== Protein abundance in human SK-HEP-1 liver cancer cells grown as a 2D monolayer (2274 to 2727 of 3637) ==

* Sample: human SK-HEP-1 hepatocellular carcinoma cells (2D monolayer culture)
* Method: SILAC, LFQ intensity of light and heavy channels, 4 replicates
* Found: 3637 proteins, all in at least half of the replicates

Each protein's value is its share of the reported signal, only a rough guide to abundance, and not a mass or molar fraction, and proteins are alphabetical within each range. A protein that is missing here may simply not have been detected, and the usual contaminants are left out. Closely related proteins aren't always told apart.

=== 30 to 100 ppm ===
gene name,accession,protein name
AAAS,Q9NRG9,Aladin
AARS2,Q5JTZ9,"Alanine--tRNA ligase, mitochondrial"
ABHD11,Q8NFV4,sn-1-specific diacylglycerol lipase ABHD11
ACAA1,P09110,"3-ketoacyl-CoA thiolase, peroxisomal"
ACSF2,Q96CM8,"Medium-chain acyl-CoA ligase ACSF2, mitochondrial"
ACTR1B,P42025,Beta-centractin
ADD1,P35611,Alpha-adducin
ADI1,Q9BV57,Acireductone dioxygenase
ADPRS,Q9NX46,ADP-ribosylhydrolase ARH3
AFG3L2,Q9Y4W6,Mitochondrial inner membrane m-AAA protease component AFG3L2
AGO1,Q9UL18,Protein argonaute-1
AHCYL1/AHCYL2,O43865,S-adenosylhomocysteine hydrolase-like protein 1
AKT1,P31749,RAC-alpha serine/threonine-protein kinase
ANKRD28,O15084,Serine/threonine-protein phosphatase 6 regulatory ankyrin repeat subunit A
ANO10,Q9NW15,Anoctamin-10
APIP,Q96GX9,Methylthioribulose-1-phosphate dehydratase
APP,P05067,Amyloid-beta precursor protein
ARAP1,Q96P48,"Arf-GAP with Rho-GAP domain, ANK repeat and PH domain-containing protein 1"
ARFGAP1,Q8N6T3,ADP-ribosylation factor GTPase-activating protein 1
ARHGAP29,Q52LW3,Rho GTPase-activating protein 29
ARHGAP35,Q9NRY4,Rho GTPase-activating protein 35
ARHGEF7,Q14155,Rho guanine nucleotide exchange factor 7
ARMCX3,Q9UH62,Armadillo repeat-containing X-linked protein 3
ARMT1,Q9H993,Damage-control phosphatase ARMT1
ARPP19,P56211,cAMP-regulated phosphoprotein 19
ASAP1,Q9ULH1,"Arf-GAP with SH3 domain, ANK repeat and PH domain-containing protein 1"
ASCC3,Q8N3C0,Activating signal cointegrator 1 complex subunit 3
ATAD1,Q8NBU5,Outer mitochondrial transmembrane helix translocase
ATAD3B,Q5T9A4,ATPase family AAA domain-containing protein 3B
ATG7,O95352,Ubiquitin-like modifier-activating enzyme ATG7
ATL2,Q8NHH9,Atlastin-2
ATP2B4,P23634,Plasma membrane calcium-transporting ATPase 4
ATP6AP1,Q15904,V-type proton ATPase subunit S1
ATP6V1C1,P21283,V-type proton ATPase subunit C 1
ATP6V1D,Q9Y5K8,V-type proton ATPase subunit D
ATXN2,Q99700,Ataxin-2
AUP1,Q9Y679,Lipid droplet-regulating VLDL assembly factor AUP1
AXL,P30530,Tyrosine-protein kinase receptor UFO
BAIAP2,Q9UQB8,BAR/IMD domain-containing adapter protein 2
BAZ1B,Q9UIG0,Tyrosine-protein kinase BAZ1B
BCAR3,O75815,Breast cancer anti-estrogen resistance protein 3
BCAT1,P54687,"Branched-chain-amino-acid aminotransferase, cytosolic"
BCAT2,O15382,"Branched-chain-amino-acid aminotransferase, mitochondrial"
BCL2L1,Q07817,Bcl-2-like protein 1
BPNT1,O95861,"3'(2'),5'-bisphosphate nucleotidase 1"
BRAT1,Q6PJG6,Integrator complex assembly factor BRAT1
BRD4,O60885,Bromodomain-containing protein 4
BROX,Q5VW32,BRO1 domain-containing protein BROX
BUD31,P41223,Protein BUD31 homolog
C11orf98,E9PRG8,Uncharacterized protein C11orf98
C6orf120,Q7Z4R8,UPF0669 protein C6orf120
CASP3,P42574,Caspase-3
CASP4,P49662,Caspase-4
CAV2,P51636,Caveolin-2
CBFB,Q13951,Core-binding factor subunit beta
CBX1,P83916,Chromobox protein homolog 1
CCDC22,O60826,Coiled-coil domain-containing protein 22
CCDC71L,Q8N9Z2,Coiled-coil domain-containing protein 71L
CCDC9B,Q6ZUT6,Coiled-coil domain-containing protein 9B
CDC73,Q6P1J9,Parafibromin
CDK5,Q00535,Cyclin-dependent kinase 5
CDK6,Q00534,Cyclin-dependent kinase 6
CHCHD2/CHCHD2P9,Q9Y6H1,Coiled-coil-helix-coiled-coil-helix domain-containing protein 2
CHD1L,Q86WJ1,Chromodomain-helicase-DNA-binding protein 1-like
CHMP4A,Q9BY43,Charged multivesicular body protein 4a
CHP1,Q99653,Calcineurin B homologous protein 1
CLN5,O75503,Bis(monoacylglycero)phosphate synthase CLN5
CLPX,O76031,"ATP-dependent clpX-like chaperone, mitochondrial"
CMSS1,Q9BQ75,Protein CMSS1
CMTR1,Q8N1G2,Cap-specific mRNA (nucleoside-2'-O-)-methyltransferase 1
CNOT9,Q92600,CCR4-NOT transcription complex subunit 9
COL6A1,P12109,Collagen alpha-1(VI) chain
COPS7B,Q9H9Q2,COP9 signalosome complex subunit 7b
CORO7,P57737,Coronin-7
CPNE1,Q99829,Copine-1
CPNE2,Q96FN4,Copine-2
CPPED1,Q9BRF8,Serine/threonine-protein phosphatase CPPED1
CPSF1,Q10570,Cleavage and polyadenylation specificity factor subunit 1
CRAT,P43155,Carnitine O-acetyltransferase
CRLF3,Q8IUI8,Cytokine receptor-like factor 3
CRNKL1,Q9BZJ0,Crooked neck-like protein 1
CSNK1A1,P48729,Casein kinase I isoform alpha
CTSA,P10619,Lysosomal protective protein
CTSC,P53634,Dipeptidyl peptidase 1
CUL3,Q13618,Cullin-3
CUL5,Q93034,Cullin-5
CWF19L1,Q69YN2,CWF19-like protein 1
DAB2,P98082,Disabled homolog 2
DCAF1,Q9Y4B6,DDB1- and CUL4-associated factor 1
DCUN1D5,Q9BTE7,DCN1-like protein 5
DDAH2,O95865,Putative hydrolase DDAH2
DDB2,Q92466,DNA damage-binding protein 2
DDX52,Q9Y2R4,Probable ATP-dependent RNA helicase DDX52
DHODH,Q02127,"Dihydroorotate dehydrogenase (quinone), mitochondrial"
DHX16,O60231,Pre-mRNA-splicing factor ATP-dependent RNA helicase DHX16
DHX30,Q7L2E3,ATP-dependent RNA helicase DHX30
DHX36,Q9H2U1,ATP-dependent DNA/RNA helicase DHX36
DIAPH2,O60879,Protein diaphanous homolog 2
DNAJA3,Q96EY1,"DnaJ homolog subfamily A member 3, mitochondrial"
DNAJC11,Q9NVH1,DnaJ homolog subfamily C member 11
DNAJC2,Q99543,DnaJ homolog subfamily C member 2
DNAJC5,Q9H3Z4,DnaJ homolog subfamily C member 5
DOCK7,Q96N67,Dedicator of cytokinesis protein 7
DPH5,Q9H2P9,Diphthine methyl ester synthase
DPY30,Q9C005,Protein dpy-30 homolog
DSG2,Q14126,Desmoglein-2
DYNLL2,Q96FJ2,"Dynein light chain 2, cytoplasmic"
DYNLT1,P63172,Dynein light chain Tctex-type 1
EIF2AK4,Q9P2K8,eIF-2-alpha kinase GCN2
EIF2B3,Q9NR50,Translation initiation factor eIF2B subunit gamma
EIF2B4,Q9UI10,Translation initiation factor eIF2B subunit delta
EIF2B5,Q13144,Translation initiation factor eIF2B subunit epsilon
ELP1,O95163,Elongator complex protein 1
EMC2,Q15006,ER membrane protein complex subunit 2
EMC7,Q9NPA0,Endoplasmic reticulum membrane protein complex subunit 7
EML2,O95834,Echinoderm microtubule-associated protein-like 2
ENAH,Q8N8S7,Protein enabled homolog
ENDOD1,O94919,Endonuclease domain-containing 1 protein
ENOPH1,Q9UHY7,Enolase-phosphatase E1
EPS15L1,Q9UBC2,Epidermal growth factor receptor substrate 15-like 1
ERCC2,P18074,General transcription and DNA repair factor IIH helicase subunit XPD
EXOC3,O60645,Exocyst complex component 3
EXOC4,Q96A65,Exocyst complex component 4
EXOC5,O00471,Exocyst complex component 5
EXOSC1,Q9Y3B2,Exosome complex component CSL4
EXOSC3,Q9NQT5,Exosome complex component RRP40
EXOSC6,Q5RKV6,Exosome complex component MTR3
FAHD1,Q6P587,"Oxaloacetate tautomerase FAHD1, mitochondrial"
FAM120A,Q9NZB2,Constitutive coactivator of PPAR-gamma-like protein 1
FAM136A,Q96C01,Protein FAM136A
FAR1,Q8WVX9,Fatty acyl-CoA reductase 1
FARP1,Q9Y4F1,"FERM, ARHGEF and pleckstrin domain-containing protein 1"
FASTKD5,Q7L8L6,"FAST kinase domain-containing protein 5, mitochondrial"
FBXO22,Q8NEZ5,F-box only protein 22
FIP1L1,Q6UN15,Pre-mRNA 3'-end-processing factor FIP1
FKBP11,Q9NYL4,Peptidyl-prolyl cis-trans isomerase FKBP11
FKBP5,Q13451,Peptidyl-prolyl cis-trans isomerase FKBP5
FN3KRP,Q9HA64,Ketosamine-3-kinase
FOXK1,P85037,Forkhead box protein K1
FTO,Q9C0B1,Alpha-ketoglutarate-dependent dioxygenase FTO
FXR2,P51116,RNA-binding protein FXR2
GADD45GIP1,Q8TAE8,Large ribosomal subunit protein mL64
GAPVD1,Q14C86,GTPase-activating protein and VPS9 domain-containing protein 1
GBP1,P32455,Guanylate-binding protein 1
GDAP1,Q8TB36,Ganglioside-induced differentiation-associated protein 1
GFM1,Q96RP9,"Elongation factor G, mitochondrial"
GHITM,Q9H3K2,Growth hormone-inducible transmembrane protein
GID8,Q9NWU2,Glucose-induced degradation protein 8 homolog
GLMN,Q92990,Glomulin
GLRX,P35754,Glutaredoxin-1
GMDS,O60547,"GDP-mannose 4,6 dehydratase"
GMPPA,Q96IJ6,Mannose-1-phosphate guanylyltransferase regulatory subunit alpha
GMPPB,Q9Y5P6,Mannose-1-phosphate guanylyltransferase catalytic subunit beta
GNAQ,P50148,Guanine nucleotide-binding protein G(q) subunit alpha
GNB4,Q9HAV0,Guanine nucleotide-binding protein subunit beta-4
GOLIM4,O00461,Golgi integral membrane protein 4
GON7,Q9BXV9,EKC/KEOPS complex subunit GON7
GOPC,Q9HD26,Golgi-associated PDZ and coiled-coil motif-containing protein
GPAA1,O43292,GPI-anchor transamidase component GPAA1
GPHN,Q9NQX3,Gephyrin
GRN,P28799,Progranulin
GRWD1,Q9BQ67,Glutamate-rich WD repeat-containing protein 1
GSDMD,P57764,Gasdermin-D
GSK3B,P49841,Glycogen synthase kinase-3 beta
GTF2H2/GTF2H2C,Q13888,General transcription factor IIH subunit 2
GTPBP1,O00178,GTP-binding protein 1
H2AC20/H2AC18,Q16777,Histone H2A type 2-C
HCFC1,P51610,Host cell factor 1
HECTD3,Q5T447,E3 ubiquitin-protein ligase HECTD3
HSD17B11,Q8NBQ5,Estradiol 17-beta-dehydrogenase 11
HTATIP2,Q9BUP3,Protein HTATIP2
HTRA2,O43464,"Serine protease HTRA2, mitochondrial"
IAH1,Q2TAA2,Isoamyl acetate-hydrolyzing esterase 1 homolog
IFIT2,P09913,Interferon-induced protein with tetratricopeptide repeats 2
IGBP1,P78318,Immunoglobulin-binding protein 1
IKBKB,O14920,Inhibitor of nuclear factor kappa-B kinase subunit beta
IRAK4,Q9NWZ3,Interleukin-1 receptor-associated kinase 4
ISOC1,Q96CN7,Isochorismatase domain-containing protein 1
ITGA2,P17301,Integrin alpha-2
ITGA4,P13612,Integrin alpha-4
ITGB4,P16144,Integrin beta-4
ITPR3,Q14573,"Inositol 1,4,5-trisphosphate-gated calcium channel ITPR3"
JMJD6,Q6NYC1,Bifunctional arginine demethylase and lysyl-hydroxylase JMJD6
JPT2,Q9H910,Jupiter microtubule associated homolog 2
JUN,P05412,Transcription factor Jun
KPNA1,P52294,Importin subunit alpha-5
KRAS,P01116,GTPase KRas
LAMTOR5,O43504,Ragulator complex protein LAMTOR5
LARP4B,Q92615,La-related protein 4B
LARP7,Q4G0J3,La-related protein 7
LCLAT1,Q6UWP7,Lysocardiolipin acyltransferase 1
LIG1,P18858,DNA ligase 1
LIG3,P49916,DNA ligase 3
LLGL1,Q15334,Lethal(2) giant larvae protein homolog 1
LPP,Q93052,Lipoma-preferred partner
LRRC40,Q9H9A6,Leucine-rich repeat-containing protein 40
LSM5,Q9Y4Y9,U6 snRNA-associated Sm-like protein LSm5
LUZP1,Q86V48,Leucine zipper protein 1
MACROD1,Q9BQ69,ADP-ribose glycohydrolase MACROD1
MAP1S,Q66K74,Microtubule-associated protein 1S
MAP2K1,Q02750,Dual specificity mitogen-activated protein kinase kinase 1
MAPK3,P27361,Mitogen-activated protein kinase 3
MCAT,Q8IVS2,"Malonyl-CoA-acyl carrier protein transacylase, mitochondrial"
MCCC2,Q9HCC0,"Methylcrotonoyl-CoA carboxylase beta chain, mitochondrial"
MCMBP,Q9BTE3,Mini-chromosome maintenance complex-binding protein
MCUR1,Q96AQ8,Mitochondrial calcium uniporter regulator 1
METTL1,Q9UBP6,tRNA (guanine-N(7)-)-methyltransferase
MFAP1,P55081,Microfibrillar-associated protein 1
MFN2,O95140,Mitofusin-2
MGLL,Q99685,Monoglyceride lipase
MIA3,Q5JRA6,Transport and Golgi organization protein 1 homolog
MID1,O15344,E3 ubiquitin-protein ligase Midline-1
MKI67,P46013,Proliferation marker protein Ki-67
MMP14,P50281,Matrix metalloproteinase-14
MPC2,O95563,Mitochondrial pyruvate carrier 2
MPI,P34949,Mannose-6-phosphate isomerase
MRPL14,Q6P1L8,Large ribosomal subunit protein uL14m
MRPL16,Q9NX20,Large ribosomal subunit protein uL16m
MRPL20,Q9BYC9,Large ribosomal subunit protein bL20m
MRPL27,Q9P0M9,Large ribosomal subunit protein bL27m
MRPL28,Q13084,Large ribosomal subunit protein bL28m
MRPL30,Q8TCC3,Large ribosomal subunit protein uL30m
MRPL41,Q8IXM3,Large ribosomal subunit protein mL41
MRPL48,Q96GC5,Large ribosomal subunit protein mL48
MRPL50,Q8N5N7,Large ribosomal subunit protein mL50
MRPL55,Q7Z7F7,Large ribosomal subunit protein mL55
MRPL57,Q9BQC6,Large ribosomal subunit protein mL63
MRPS11,P82912,Small ribosomal subunit protein uS11m
MRPS21,P82921,Small ribosomal subunit protein bS21m
MRPS24,Q96EL2,Small ribosomal subunit protein uS3m
MRPS28,Q9Y2Q9,Small ribosomal subunit protein bS1m
MRPS30,Q9NP92,Large ribosomal subunit protein mL65
MRPS33,Q9Y291,Small ribosomal subunit protein mS33
MRPS6,P82932,Small ribosomal subunit protein bS6m
MT-ND1,P03886,NADH-ubiquinone oxidoreductase chain 1
MT-ND4,P03905,NADH-ubiquinone oxidoreductase chain 4
MT-ND5,P03915,NADH-ubiquinone oxidoreductase chain 5
MTA2,O94776,Metastasis-associated protein MTA2
MTHFD1L,Q6UB35,"Monofunctional C1-tetrahydrofolate synthase, mitochondrial"
MTOR,P42345,Serine/threonine-protein kinase mTOR
NAA25,Q14CX7,"N-alpha-acetyltransferase 25, NatB auxiliary subunit"
NADSYN1,Q6IA69,Glutamine-dependent NAD(+) synthetase
NAPG,Q99747,Gamma-soluble NSF attachment protein
NARS2,Q96I59,Asparaginyl-tRNA synthetase
NCAPD2,Q15021,Condensin complex subunit 1
NDRG3,Q9UGV2,Protein NDRG3
NDUFA2,O43678,NADH dehydrogenase [ubiquinone] 1 alpha subcomplex subunit 2
NDUFA7,O95182,NADH dehydrogenase [ubiquinone] 1 alpha subcomplex subunit 7
NDUFB3,O43676,NADH dehydrogenase [ubiquinone] 1 beta subcomplex subunit 3
NDUFB6,O95139,NADH dehydrogenase [ubiquinone] 1 beta subcomplex subunit 6
NDUFS7,O75251,"NADH dehydrogenase [ubiquinone] iron-sulfur protein 7, mitochondrial"
NECAP2,Q9NVZ3,Adaptin ear-binding coat-associated protein 2
NECTIN2,Q92692,Nectin-2
NEDD4L,Q96PU5,E3 ubiquitin-protein ligase NEDD4-like
NEK9,Q8TD19,Serine/threonine-protein kinase Nek9
NELFB,Q8WX92,Negative elongation factor B
NELFE,P18615,Negative elongation factor E
NF2,P35240,Merlin
NFKB1,P19838,Nuclear factor NF-kappa-B p105 subunit
NFS1,Q9Y697,Cysteine desulfurase
NFU1,Q9UMS0,"NFU1 iron-sulfur cluster scaffold homolog, mitochondrial"
NIT1,Q86X76,Deaminated glutathione amidase
NMES1,Q9C002,Normal mucosa of esophagus-specific gene 1 protein
NOL3,O60936,Nucleolar protein 3
NOL6,Q9H6R4,Nucleolar protein 6
NOL9,Q5SY16,Polynucleotide 5'-hydroxyl-kinase NOL9
NOM1,Q5C9Z4,Nucleolar MIF4G domain-containing protein 1
NOP14,P78316,Nucleolar protein 14
NRAS,P01111,GTPase NRas
NT5DC1,Q5TFE4,5'-nucleotidase domain-containing protein 1
NTMT1,Q9BV86,N-terminal Xaa-Pro-Lys N-methyltransferase 1
NUCB2,P80303,Nucleobindin-2
NUDCD2,Q8WVJ2,NudC domain-containing protein 2
NUDT1,P36639,Oxidized purine nucleoside triphosphate hydrolase
NUDT19,A8MXV4,Acyl-coenzyme A diphosphatase NUDT19
NUDT3,O95989,Diphosphoinositol polyphosphate phosphohydrolase 1
NUMB,P49757,Protein numb homolog
NUP153,P49790,Nuclear pore complex protein Nup153
NUP35,Q8NFH5,Nucleoporin NUP35
NUP43,Q8NFH3,Nucleoporin Nup43
NUP50,Q9UKX7,Nuclear pore complex protein Nup50
NUP58,Q9BVL2,Nucleoporin p58/p45
NUP62,P37198,Nuclear pore glycoprotein p62
NUP85,Q9BW27,Nuclear pore complex protein Nup85
NUP88,Q99567,Nuclear pore complex protein Nup88
NXF1,Q9UBU9,Nuclear RNA export factor 1
OCRL,Q01968,Inositol polyphosphate 5-phosphatase OCRL
OGFR,Q9NZT2,Opioid growth factor receptor
OPTN,Q96CV9,Optineurin
OSBPL9,Q96SU4,Oxysterol-binding protein-related protein 9
OSGEP,Q9NPF4,tRNA N6-adenosine threonylcarbamoyltransferase
OVCA2,Q8WZ82,Esterase OVCA2
OXA1L,Q15070,Mitochondrial inner membrane protein OXA1L
PACS1,Q6VY07,Phosphofurin acidic cluster sorting protein 1
PACSIN3,Q9UKS6,Protein kinase C and casein kinase substrate in neurons protein 3
PALS2,Q9NZW5,Protein PALS2
PAPOLA,P51003,Poly(A) polymerase alpha
PAPSS1,O43252,Bifunctional 3'-phosphoadenosine 5'-phosphosulfate synthase 1
PARP4,Q9UKK3,Protein mono-ADP-ribosyltransferase PARP4
PBK,Q96KB5,Lymphokine-activated killer T-cell-originated protein kinase
PDCD4,Q53EL6,Programmed cell death protein 4
PDS5A,Q29RF7,Sister chromatid cohesion protein PDS5 homolog A
PEX14,O75381,Peroxisomal membrane protein PEX14
PHLDB2,Q86SQ0,Pleckstrin homology-like domain family B member 2
PIGK,Q92643,GPI-anchor transamidase
PIR,O00625,Pirin
PLAA,Q9Y263,Phospholipase A-2-activating protein
PLAT,P00750,Tissue-type plasminogen activator
PLBD1,Q6P4A8,Phospholipase B-like 1
PLCB3,Q01970,"1-phosphatidylinositol 4,5-bisphosphate phosphodiesterase beta-3"
PLCG1,P19174,"1-phosphatidylinositol 4,5-bisphosphate phosphodiesterase gamma-1"
PMM2,O15305,Phosphomannomutase 2
PMPCB,O75439,Mitochondrial-processing peptidase subunit beta
PNO1,Q9NRX1,RNA-binding protein PNO1
PODXL,O00592,Podocalyxin
POGLUT3,Q7Z4H8,Protein O-glucosyltransferase 3
POLDIP3,Q9BY77,Polymerase delta-interacting protein 3
POLR1G,O15446,DNA-directed RNA polymerase I subunit RPA34
POLR2E,P19388,"DNA-directed RNA polymerases I, II, and III subunit RPABC1"
POLRMT,O00411,"DNA-directed RNA polymerase, mitochondrial"
POR,P16435,NADPH--cytochrome P450 reductase
PPIC,P45877,Peptidyl-prolyl cis-trans isomerase C
PPIL3,Q9H2H8,Peptidyl-prolyl cis-trans isomerase-like 3
PPIL4,Q8WUA2,Peptidyl-prolyl cis-trans isomerase-like 4
PPME1,Q9Y570,Protein phosphatase methylesterase 1
PPP1R2/PPP1R2B,P41236,Protein phosphatase inhibitor 2
PPP4R3A,Q6IN85,Serine/threonine-protein phosphatase 4 regulatory subunit 3A
PPWD1,Q96BP3,Peptidylprolyl isomerase domain and WD repeat-containing protein 1
PQBP1,O60828,Polyglutamine-binding protein 1
PRKAA1,Q13131,5'-AMP-activated protein kinase catalytic subunit alpha-1
PSMG3,Q9BT73,Proteasome assembly chaperone 3
PTBP3,O95758,Polypyrimidine tract-binding protein 3
PTDSS1,P48651,Phosphatidylserine synthase 1
PUS7,Q96PZ0,Pseudouridylate synthase 7 homolog
PYM1,Q9BRP8,Partner of Y14 and mago
QTRT1,Q9BXR0,Queuine tRNA-ribosyltransferase catalytic subunit 1
RAB3B,P20337,Ras-related protein Rab-3B
RAB3GAP1,Q15042,Rab3 GTPase-activating protein catalytic subunit
RAB3GAP2,Q9H2M9,Rab3 GTPase-activating protein non-catalytic subunit
RAB4A,P20338,Ras-related protein Rab-4A
RAB8B,Q92930,Ras-related protein Rab-8B
RABEP1,Q15276,Rab GTPase-binding effector protein 1
RANBP3,Q9H6Z4,Ran-binding protein 3
RAP1GDS1,P52306,Rap1 GTPase-GDP dissociation stimulator 1
RAP2C,Q9Y3L5,Ras-related protein Rap-2c
RBCK1,Q9BYM8,RanBP-type and C3HC4-type zinc finger-containing protein 1
RBM12B,Q8IXT5,RNA-binding protein 12B
RBM17,Q96I25,Splicing factor 45
RCL1,Q9Y2P8,RNA 3'-terminal phosphate cyclase-like protein
RETREG3,Q86VR2,Reticulophagy regulator 3
RFC2,P35250,Replication factor C subunit 2
RFC4,P35249,Replication factor C subunit 4
RFC5,P40937,Replication factor C subunit 5
RING1,Q06587,E3 ubiquitin-protein ligase RING1
RIOX2,Q8IUF8,Ribosomal oxygenase 2
RNF181,Q9P0P0,E3 ubiquitin-protein ligase RNF181
RPA3,P35244,Replication protein A 14 kDa subunit
RPAP3,Q9H6T3,RNA polymerase II-associated protein 3
RPP40,O75818,Ribonuclease P protein subunit p40
RRP15,Q9Y3B9,RRP15-like protein
SCAF4,O95104,SR-related and CTD-associated factor 4
SCAMP2,O15127,Secretory carrier-associated membrane protein 2
SCRIB,Q14160,Protein scribble homolog
SCYL1,Q96KG9,N-terminal kinase-like protein
SEC24A,O95486,Protein transport protein Sec24A
SEL1L,Q9UBV2,Protein sel-1 homolog 1
SENP3,Q9H4L4,Sentrin-specific protease 3
SEPTIN6,Q14141,Septin-6
SERPINB9,P50453,Serpin B9
SKIC2,Q15477,Superkiller complex protein 2
SLC16A2,P36021,Monocarboxylate transporter 8
SLC25A12,O75746,"Electrogenic aspartate/glutamate antiporter SLC25A12, mitochondrial"
SLC25A4,P12235,ADP/ATP translocase 1
SLC30A1,Q9Y6M5,Proton-coupled zinc antiporter SLC30A1
SLC35F6,Q8N357,Solute carrier family 35 member F6
SMARCA1,P28370,SWI/SNF-related matrix-associated actin-dependent regulator of chromatin subfamily A member 1
SMARCD2,Q92925,SWI/SNF-related matrix-associated actin-dependent regulator of chromatin subfamily D member 2
SMNDC1,O75940,Survival of motor neuron-related-splicing factor 30
SMURF2,Q9HAU4,E3 ubiquitin-protein ligase SMURF2
SNAPIN,O95295,SNARE-associated protein Snapin
SNX9,Q9Y5X1,Sorting nexin-9
SORBS2,O94875,Sorbin and SH3 domain-containing protein 2
SPRYD4,Q8WW59,SPRY domain-containing protein 4
SRP19,P09132,Signal recognition particle 19 kDa protein
SRSF11,Q05519,Serine/arginine-rich splicing factor 11
STAG2,Q8N3U4,Cohesin subunit SA-2
STAMBP,O95630,STAM-binding protein
STAT2,P52630,Signal transducer and activator of transcription 2
STAU1,O95793,Double-stranded RNA-binding protein Staufen homolog 1
STIM1,Q13586,Stromal interaction molecule 1
STK10,O94804,Serine/threonine-protein kinase 10
STK26,Q9P289,Serine/threonine-protein kinase 26
STK38,Q15208,Serine/threonine-protein kinase 38
STX4,Q12846,Syntaxin-4
STX5,Q13190,Syntaxin-5
STXBP1,P61764,Syntaxin-binding protein 1
SUPT5H,O00267,Transcription elongation factor SPT5
SUPT6H,Q7KZ85,Transcription elongation factor SPT6
SUPV3L1,Q8IYB8,"ATP-dependent RNA helicase SUPV3L1, mitochondrial"
SURF1,Q15526,Surfeit locus protein 1
SYNJ2BP,P57105,Synaptojanin-2-binding protein
TAGLN,Q01995,Transgelin
TAOK3,Q9H2K8,Serine/threonine-protein kinase TAO3
TBC1D4,O60343,TBC1 domain family member 4
TBL1XR1,Q9BZK7,F-box-like/WD repeat-containing protein TBL1XR1
TEX10,Q9NXF1,Testis-expressed protein 10
TGOLN2,O43493,Trans-Golgi network integral membrane protein 2
THOC1,Q96FV9,THO complex subunit 1
THOC3,Q96J01,THO complex subunit 3
THOC6,Q86W42,THO complex subunit 6
THYN1,Q9P016,Thymocyte nuclear protein 1
TIMM9,Q9Y5J7,Mitochondrial import inner membrane translocase subunit Tim9
TMEM11,P17152,"Transmembrane protein 11, mitochondrial"
TMLHE,Q9NVH6,"Trimethyllysine dioxygenase, mitochondrial"
TNFAIP2,Q03169,Tumor necrosis factor alpha-induced protein 2
TOP2A,P11388,DNA topoisomerase 2-alpha
TP53I3,Q53FA7,Quinone oxidoreductase PIG3
TPMT,P51580,Thiopurine S-methyltransferase
TRIM16/TRIM16L,O95361,Tripartite motif-containing protein 16
TRIP12,Q14669,E3 ubiquitin-protein ligase TRIP12
TRIP13,Q15645,Pachytene checkpoint protein 2 homolog
TRMT1,Q9NXH9,tRNA (guanine(26)-N(2))-dimethyltransferase
TRMT1L,Q7Z2T5,tRNA (guanine(27)-N(2))-dimethyltransferase
TRMT5,Q32P41,tRNA (guanine(37)-N(1))-methyltransferase
TST,Q16762,Thiosulfate sulfurtransferase
TXLNG,Q9NUQ3,Gamma-taxilin
UBE2G2,P60604,Ubiquitin-conjugating enzyme E2 G2
UBE3A,Q05086,Ubiquitin-protein ligase E3A
UBQLN2,Q9UHD9,Ubiquilin-2
UBXN1,Q04323,UBX domain-containing protein 1
USP15,Q9Y4E8,Ubiquitin carboxyl-terminal hydrolase 15
USP47,Q96K76,Ubiquitin carboxyl-terminal hydrolase 47
USP48,Q86UV5,Ubiquitin carboxyl-terminal hydrolase 48
UTP20,O75691,Small subunit processome component 20 homolog
UTP3,Q9NQZ2,Something about silencing protein 10
UTP6,Q9NYH9,U3 small nucleolar RNA-associated protein 6 homolog
VKORC1L1,Q8N0U8,Vitamin K epoxide reductase complex subunit 1-like protein 1
VPS16,Q9H269,Vacuolar protein sorting-associated protein 16 homolog
VPS28,Q9UK41,Vacuolar protein sorting-associated protein 28 homolog
VPS36,Q86VN1,Vacuolar protein-sorting-associated protein 36
VPS37B,Q9H9H4,Vacuolar protein sorting-associated protein 37B
VPS4A,Q9UN37,Vacuolar protein sorting-associated protein 4A
WASH3P/WASH2P/WASH6P/…,C4AMC7,Putative WAS protein family homolog 3
WDR11,Q9BZH6,WD repeat-containing protein 11
WDR64,B1ANS9,WD repeat-containing protein 64
WDR82,Q6UXN9,WD repeat-containing protein 82
WRNIP1,Q96S55,ATPase WRNIP1
XRCC1,P18887,DNA repair protein XRCC1
YIPF5,Q969M3,Protein YIPF5
ZC3HAV1L,Q96H79,Zinc finger CCCH-type antiviral protein 1-like
ZFPL1,O95159,Zinc finger protein-like 1
ZNF622,Q969S3,Cytoplasmic 60S subunit biogenesis factor ZNF622
ZNRD2,O60232,Protein ZNRD2
ZW10,O43264,Centromere/kinetochore protein zw10 homolog